gpx-3 Glutathione peroxidase 3, Caenorhabditis elegans

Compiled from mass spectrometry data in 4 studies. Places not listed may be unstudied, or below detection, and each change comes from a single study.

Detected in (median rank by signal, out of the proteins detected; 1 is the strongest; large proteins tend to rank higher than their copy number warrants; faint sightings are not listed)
• whole body; #3200 of 5300 (2 studies, 2600 to 3700)

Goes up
• ufd-3 mutant vs wild type, in whole Caenorhabditis elegans worms: 2x (n=3)
• tif-1A RNAi vs control RNAi at adult day 12, in whole adult Caenorhabditis elegans worms fed E. coli HT115: 1.8x (n=5)
• adult day 12 vs adult day 2, both control RNAi, in whole adult Caenorhabditis elegans worms fed E. coli HT115: 2.5x (n=5)